== FOXRED1 – FAD-dependent oxidoreductase domain-containing protein 1, Homo sapiens [Q96CU9] (entries 1 to 235 of 471) ==

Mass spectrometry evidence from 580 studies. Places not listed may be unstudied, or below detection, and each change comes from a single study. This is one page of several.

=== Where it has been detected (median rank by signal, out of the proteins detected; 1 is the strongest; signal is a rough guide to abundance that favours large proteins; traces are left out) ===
* iPSC-derived dopaminergic neurons  #470 of 8800 (1 study)
* prostate tumor orthograft (Homo sapiens with Mus musculus)  #790 of 3000 (1 study)
* LS180 cells  #1600 of 11000 (1 study)
* SK-MEL-239 cells  #1200 of 4700 (1 study)
* proximal tubular epithelial cells  #1400 of 6400 (1 study)
* KM12SM cells  #1500 of 6700 (1 study)
* KM12C cells  #1700 of 6800 (1 study)
* embryoid bodies  #1700 of 7200 (1 study)
* LNCaP cells  #1600 of 6000 (7 studies, 1500 to 2300)
* DAOY cells  #1800 of 7000 (1 study)
* Huh7 cells (Homo sapiens with Severe acute respiratory syndrome coronavirus 2)  #1900 of 7600 (1 study)
* iPSC-derived neuronal cells  #2000 of 7600 (1 study)
* colon organoids  #2000 of 7500 (1 study)
* D283 Med cells  #2400 of 9600 (1 study)
* bone marrow plasma cells  #1900 of 5900 (1 study)
* low-grade serous ovarian cancer cells  #1400 of 3400 (1 study)
* KBM-7 cells  #2100 of 7500 (1 study)
* CD4+ T cells  #2100 of 7700 (2 studies, 1900 to 2300)
* NCI-H929 cells  #2300 of 8500 (1 study)
* RH36 cells  #1600 of 4300 (1 study)
* transplanted colon organoids  #1700 of 4700 (1 study)
* prostate cancer cells  #1900 of 5500 (2 studies, 710 to 3000)
* skin tumor  #2000 of 6500 (1 study)
* OCI-Ly1 cells  #2200 of 7900 (1 study)
* BT-20 cells  #2300 of 8100 (1 study)
* HEL cells  #1900 of 5500 (1 study)
* colorectal tumor  #2300 of 8000 (2 studies, 1100 to 3600)
* N/TERT-1 keratinocytes  #2200 of 6900 (1 study)
* Huh7 cells (Homo sapiens with MERS coronavirus)  #2200 of 6900 (1 study)
* iPSC-derived midbrain dopaminergic neurons  #2100 of 6800 (2 studies, 1500 to 2800)
* bladder cancer cell lines  #1800 of 4900 (1 study)
* kidney  #1800 of 4500 (3 studies, 1600 to 2200)
* 293T cells  #2300 of 7600 (1 study)
* 293T cells (Homo sapiens with Severe acute respiratory syndrome coronavirus 2)  #2300 of 7600 (1 study)
* KCNR cells  #2500 of 8700 (1 study)
* HAP1 cells  #2300 of 7100 (10 studies, middle half 1800 to 3000)
* iPS cells  #2300 of 7100 (2 studies, 1700 to 2900)
* LP-1 cells  #2500 of 8100 (1 study)
* kidney tubulointerstitium  #2300 of 6800 (1 study)
* SK-MEL-2 cells  #2300 of 6600 (1 study)
* T24 cells  #2500 of 7700 (2 studies, 2100 to 2900)
* induced pluripotent stem cells  #2500 of 7700 (13 studies, middle half 2000 to 3300)
* TEX cells  #2300 of 6800 (1 study)
* HaCaT cells  #2600 of 8400 (3 studies, 2200 to 3200)
* Hs 578T cells  #2100 of 5800 (1 study)
* Huh7 cells (Homo sapiens with SARS coronavirus)  #2300 of 6500 (1 study)
* Merkel cell carcinoma xenograft tumor (Homo sapiens with Mus musculus)  #2900 of 11000 (1 study)
* Huh7 cells  #2500 of 7400 (9 studies, middle half 1800 to 3200)
* SW1463 cells  #2700 of 8600 (1 study)
* iPSC-derived macrophages  #2500 of 7200 (2 studies, 1900 to 3000)
* A549-ACE2 cells  #2300 of 6300 (1 study)
* iPSC-derived astrocytes  #2300 of 6000 (2 studies, 2200 to 2300)
* HaCaT cells (Homo sapiens with Human alphaherpesvirus 1)  #2200 of 5800 (1 study)
* OVCAR-3 cells  #2700 of 8700 (2 studies, 2600 to 2900)
* U-937 cells  #2300 of 6100 (4 studies, 2000 to 3800)
* intestine  #1500 of 2600 (1 study)
* LX-2 cells  #2500 of 7300 (2 studies, 2100 to 3000)
* 22Rv1 cells  #2100 of 5100 (8 studies, middle half 1600 to 2500)
* renal proximal tubular epithelial cells  #2600 of 7500 (1 study)
* colon goblet cells  #2500 of 6800 (1 study)
* kidney tubules  #2100 of 5000 (1 study)
* H460 cells  #2400 of 6500 (1 study)
* iPSC-derived cardiomyocytes  #2400 of 6400 (4 studies, 1500 to 3000)
* OPM-2 cells  #2700 of 8100 (1 study)
* RKO cells  #2500 of 7000 (5 studies, 2100 to 3400)
* cardiac organoids  #2200 of 5200 (2 studies, 1800 to 2600)
* HEL92.1.7 cells  #2300 of 5800 (1 study)
* MEG-01 cells  #2600 of 7300 (2 studies, 2300 to 2900)
* HepAD38 cells  #2000 of 4400 (1 study)
* renal proximal tubular epithelial cells (Homo sapiens with BK polyomavirus)  #2700 of 7500 (1 study)
* A549-ACE2 cells (Homo sapiens with Severe acute respiratory syndrome coronavirus 2)  #2400 of 6300 (1 study)
* craniopharyngioma  #2200 of 5300 (1 study)
* NUGC-4 cells  #1500 of 2300 (1 study)
* T-REx-293 cells  #2900 of 8900 (1 study)
* AMO-1 cells  #2200 of 5300 (1 study)
* AML cells  #2400 of 6000 (3 studies, 1800 to 3700)
* iPSC-derived neural cells  #2800 of 8300 (1 study)
* pancreas  #2300 of 5500 (2 studies, 2200 to 2500)
* T47D cells  #2400 of 5900 (3 studies, 1900 to 2500)
* BT-474 cells  #2500 of 6100 (3 studies, 2300 to 4200)
* HT-29 cells  #2900 of 8300 (4 studies, 2700 to 3700)
* SH-SY5Y cells  #2700 of 7500 (11 studies, middle half 2600 to 3100)
* HMC3 cells  #2900 of 8100 (2 studies, 2800 to 2900)
* MKN45 cells  #1600 of 2400 (1 study)
* giant cell tumor of bone cells  #2700 of 7000 (1 study)
* Mast97 cells  #3000 of 8700 (1 study)
* induced neurons  #2800 of 7600 (3 studies, 1400 to 3700)
* NCI-H660 cells  #3100 of 9500 (1 study)
* PC-3 cells  #2600 of 6600 (8 studies, middle half 2600 to 2900)
* osteosarcoma cells  #2700 of 7100 (1 study)
* HepG2 cells  #2500 of 6200 (19 studies, middle half 2200 to 2700)
* double-positive cells  #2500 of 5800 (1 study)
* MCF10A cells  #2700 of 6800 (6 studies, 1900 to 4600)
* MAST109 cells  #3000 of 8700 (1 study)
* RC-K8 cells  #2900 of 7800 (1 study)
* neurons  #2500 of 5800 (1 study)
* HMy2.C1R cells  #2900 of 7700 (1 study)
* K562 cells  #2600 of 6200 (19 studies, middle half 2200 to 3300)
* foreskin fibroblasts  #2800 of 7200 (1 study)
* BE(2)-C cells  #2800 of 7400 (1 study)
* SK-N-BE(2) cells  #2700 of 6600 (2 studies, 2200 to 3200)
* triple-negative breast cancer cells  #1600 of 2300 (1 study)
* RD cells  #2900 of 7700 (2 studies, 2800 to 3100)
* HCCLM3 cells  #2600 of 5800 (1 study)
* occipital artery  #2200 of 4200 (1 study)
* CD4+ CAR-T cells  #2400 of 5100 (1 study)
* KG-1a cells  #2600 of 6000 (1 study)
* LNCaP AI cells  #2800 of 6700 (1 study)
* MM.1S cells  #2500 of 5600 (8 studies, middle half 2200 to 2900)
* iPSC-derived neurons  #2900 of 7500 (4 studies, 1900 to 4100)
* LGG275 astrocytoma cells  #2500 of 5300 (1 study)
* gastric cancer cell lines  #2900 of 7500 (1 study)
* THP-1 macrophages (Homo sapiens with Vaccinia virus)  #2900 of 7200 (1 study)
* THP-1 cells  #2700 of 5900 (13 studies, middle half 2400 to 3000)
* Calu-3 cells  #3000 of 7400 (2 studies, 2300 to 3700)
* MCF7 and T47D cells  #3000 of 7400 (1 study)
* NALM-6 cells  #3200 of 8100 (1 study)
* CD8+ CAR-T cells  #2800 of 6400 (1 study)
* tumor pericytes  #2600 of 5600 (1 study)
* PSN1 cells  #3300 of 8900 (1 study)
* U1 cells (Homo sapiens with Human immunodeficiency virus 1)  #2800 of 6400 (1 study)
* THP-1 macrophages  #2600 of 5600 (4 studies, 2500 to 3300)
* heart left ventricle  #2900 of 6800 (2 studies, 2300 to 3500)
* MV4-11 cells  #3000 of 7000 (4 studies, 2800 to 3800)
* SaOS-2 cells  #3000 of 7000 (1 study)
* hepatocytes  #2500 of 4800 (4 studies, 2000 to 2900)
* OE33 cells  #2600 of 5500 (1 study)
* WaGa cells (Homo sapiens with Merkel cell polyomavirus)  #2300 of 4200 (1 study)
* primary hepatocytes  #2600 of 5400 (2 studies, 2500 to 2700)
* interventricular septum  #2700 of 5400 (1 study)
* VCaP cells  #2900 of 6300 (2 studies, 2700 to 3100)
* DLD-1 cells  #3200 of 7800 (4 studies, 2400 to 4200)
* jejunal enteroids  #3000 of 6700 (1 study)
* KYSE-270 cells  #3300 of 8300 (1 study)
* Calu-3 cells (Homo sapiens with Severe acute respiratory syndrome coronavirus 2)  #3200 of 7400 (3 studies, 2600 to 3700)
* fibroblasts  #3200 of 7600 (1 study)
* Caco-2 cells (Homo sapiens with Severe acute respiratory syndrome coronavirus 2)  #2700 of 5200 (3 studies, 2600 to 3600)
* jejunal enterocytes  #2900 of 6200 (1 study)
* Flp-In T-REx 293 cells  #3400 of 8300 (1 study)
* A549 cells (Homo sapiens with Influenza A virus)  #3500 of 8800 (2 studies, 2900 to 4100)
* MDA-MB-468 cells  #3000 of 6700 (3 studies, 2200 to 3300)
* HL-60 cells  #2800 of 5800 (2 studies, 2500 to 3200)
* HEK293T cells  #3200 of 7200 (18 studies, middle half 2900 to 4000)
* intestinal organoid monolayers (Homo sapiens with microbial community)  #3000 of 6300 (1 study)
* embryonic stem cells  #3200 of 7200 (5 studies, 2100 to 3800)
* urothelial cells  #3200 of 7500 (1 study)
* cultured adipocytes  #2900 of 6000 (1 study)
* HCT116 cells  #3000 of 6500 (20 studies, middle half 2600 to 3300)
* iPSC-derived midbrain progenitor cells  #3100 of 6700 (1 study)
* OECM-1 cells  #3100 of 6700 (1 study)
* Jurkat cells  #3200 of 7200 (8 studies, middle half 3000 to 3700)
* A375 cells  #3200 of 7000 (6 studies, 3000 to 4000)
* Kasumi-1 cells  #2500 of 4500 (3 studies, 2200 to 3100)
* MFM223 and MDA-MB-231 cells  #3200 of 6900 (1 study)
* Hep3B2.1-7 cells  #3100 of 6600 (1 study)
* MDA-MB-231-LM2 cells  #2800 of 5600 (1 study)
* urothelial cells (Homo sapiens with BK polyomavirus)  #3300 of 7500 (1 study)
* A2780 cells  #3200 of 7300 (3 studies, 2900 to 3300)
* H1299 cells  #3300 of 7500 (2 studies, 2800 to 3800)
* enteroids  #3000 of 6300 (1 study)
* brain  #2400 of 3800 (1 study)
* SW480 cells  #3400 of 7900 (5 studies, 2500 to 3700)
* limbal epithelial stem cells  #2400 of 4100 (1 study)
* cultured cancer cells  #3500 of 8300 (1 study)
* 1321N1 cells  #4000 of 11000 (1 study)
* peripheral blood AML blasts  #2800 of 5500 (1 study)
* MDA-MB-231 cells  #3000 of 6300 (14 studies, middle half 2800 to 3200)
* SIG-M5 cells  #2900 of 5800 (1 study)
* diffuse intrinsic pontine glioma cells  #2400 of 3800 (1 study)
* MOLM-13 cells  #3000 of 5800 (3 studies, 1900 to 3400)
* cervical squamous cell carcinoma cells  #3100 of 6300 (1 study)
* lung  #3600 of 8800 (1 study)
* induced hepatocytes  #3000 of 5900 (1 study)
* MIA PaCa-2 cells  #3000 of 6100 (7 studies, 2300 to 3600)
* HEK293T cells (Homo sapiens with Severe acute respiratory syndrome coronavirus 2)  #2800 of 5200 (1 study)
* H4 cells  #2800 of 5100 (1 study)
* LS174T cells  #3000 of 6000 (1 study)
* U-87 MG cells  #3400 of 7400 (3 studies, 1400 to 3700)
* SCaBER cells  #2900 of 5400 (1 study)
* iPSC-derived microglia  #3200 of 6700 (2 studies, 2300 to 4100)
* CHME3 cells  #2400 of 3800 (1 study)
* neural stem cells  #3600 of 8400 (2 studies, 3200 to 3900)
* SU.86.86 cells  #3500 of 7900 (1 study)
* HPAC cells  #3100 of 6100 (1 study)
* 143B cells  #2600 of 4500 (1 study)
* microglia  #3400 of 7200 (1 study)
* 1BR3-hTERT cells  #3400 of 7400 (1 study)
* A431 cells  #3100 of 6200 (2 studies, 2800 to 3400)
* heart  #2600 of 4300 (2 studies, 2400 to 2800)
* colorectal cancer organoids  #3100 of 6300 (2 studies, 2400 to 3800)
* Ramos cells  #2900 of 5500 (4 studies, 2200 to 3000)
* NB1 cells  #3600 of 8300 (2 studies, 2900 to 4400)
* acute myeloid leukemia cells  #2600 of 4300 (1 study)
* Caco-2 cells  #3100 of 6000 (4 studies, 2300 to 3600)
* mobilized peripheral blood CD34+ cells  #3600 of 8300 (1 study)
* SK-BR-3 cells  #3000 of 5600 (1 study)
* KG-1 cells  #3100 of 6000 (1 study)
* neural progenitor cells  #3400 of 7300 (3 studies, 2900 to 4200)
* temporal artery  #2600 of 4200 (1 study)
* UM-UC-3 cells  #2600 of 4100 (2 studies, 1900 to 3300)
* medulloblastoma tumor  #3700 of 8300 (1 study)
* GSC456 glioblastoma stem cells  #3400 of 7000 (1 study)
* TT cells  #3700 of 8100 (1 study)
* HUVEC  #3500 of 7500 (4 studies, 2600 to 4600)
* KURAMOCHI cells  #2900 of 5100 (1 study)
* OCI-AML3 cells  #2900 of 5200 (2 studies, 2400 to 3500)
* colorectal adenoma  #3000 of 5200 (2 studies, 2800 to 3100)
* bile duct  #2800 of 4600 (1 study)
* pancreatic cancer cells  #3200 of 5900 (2 studies, 2500 to 3800)
* keratinocytes  #2700 of 4200 (2 studies, 2500 to 2900)
* exocrine pancreas  #3200 of 5800 (2 studies, 2700 to 3700)
* SNU-C5 cells (Homo sapiens with Escherichia coli)  #4000 of 9100 (1 study)
* A673 cells  #3200 of 5900 (2 studies, 2900 to 3500)
* HT-1080 cells  #3800 of 8500 (2 studies, 3100 to 4600)
* trophectoderm-like cells  #3900 of 8600 (1 study)
* T-ALL cells  #3600 of 7500 (1 study)
* white matter  #3500 of 6900 (1 study)
* cerebral organoids  #3400 of 6500 (4 studies, 3100 to 4800)
* HK-2 cells  #2900 of 4600 (2 studies, 2800 to 2900)
* liver spheroids  #3200 of 5900 (1 study)
* prefrontal cortex  #3900 of 8500 (1 study)
* kidney cortex  #3300 of 6200 (1 study)
* RPMI-8226 cells  #3300 of 6200 (2 studies, 3200 to 3500)
* COR-L24 cells  #3900 of 8500 (1 study)
* BT-549 cells  #3600 of 7200 (2 studies, 3300 to 4000)
* SNU-C5 cells  #3800 of 8000 (1 study)
* U2OS cells  #3700 of 7500 (8 studies, middle half 3100 to 3900)
* SNU-423 cells  #3500 of 6600 (1 study)
* PEO1 cells  #3400 of 6300 (1 study)
* Mono-Mac-6 cells  #3300 of 6000 (1 study)
* medulloblastoma  #3800 of 7700 (2 studies, 3600 to 3900)
* SW620 cells  #3600 of 6800 (3 studies, 2400 to 3700)
* intestinal epithelial cell monolayers  #3200 of 5500 (1 study)
* liver  #3000 of 4900 (11 studies, middle half 2600 to 3200)
* SUM159PT cells  #3200 of 5600 (5 studies, 2400 to 3500)